Title: Cer 17:0;O3/24:0

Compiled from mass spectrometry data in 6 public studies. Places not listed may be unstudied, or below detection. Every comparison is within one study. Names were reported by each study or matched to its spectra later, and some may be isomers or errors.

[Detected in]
  aortic valve (Homo sapiens)  1 study
  MIA PaCa-2 cells (Homo sapiens)  1 study
  ear skin (Mus musculus)  1 study
  liver (Mus musculus)  1 study
  bone marrow-derived macrophages (Mus musculus)  1 study

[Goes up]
  fibrotic vs mildly diseased section — tricuspid aortic valve tissue from female patients with fibro-calcific aortic valve disease — 7× (n=6)
  calcific vs mildly diseased section — tricuspid aortic valve tissue from female patients with fibro-calcific aortic valve disease — 6.4× (n=6)
  calcific vs mildly diseased section — tricuspid aortic valve tissue from male patients with fibro-calcific aortic valve disease — 3.2× (n=8)

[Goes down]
  LPS plus IFNγ vs untreated — bone marrow-derived macrophages from mice — 3.9× (n=4)
  Spade vs wild type at 4 weeks — ear skin of mice at 4 weeks of age — 2× (n=3)
  Spade vs wild type at 8 weeks — ear skin of mice at 8 weeks of age — 1.6× (n=4)
  colorectal cancer vs healthy controls — human feces — 2.3× (n=30)